# Kinesin like protein (klp-16), Caenorhabditis elegans [G5ECC0]

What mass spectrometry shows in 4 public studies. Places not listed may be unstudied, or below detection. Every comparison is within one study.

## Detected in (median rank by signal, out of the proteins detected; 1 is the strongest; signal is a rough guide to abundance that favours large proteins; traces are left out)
whole body [no. 2600 of 5100 (3 studies, 1200 to 3100)]
young adult [no. 3400 of 5400 (1 study)]

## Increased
day 15 vs day 1 of adulthood, wild type — whole adult C. elegans worms — 1.7× (n=4)

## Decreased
tif-1A RNAi vs control RNAi at adult day 12 — whole adult Caenorhabditis elegans worms fed E. coli HT115 — 1.6× (n=5)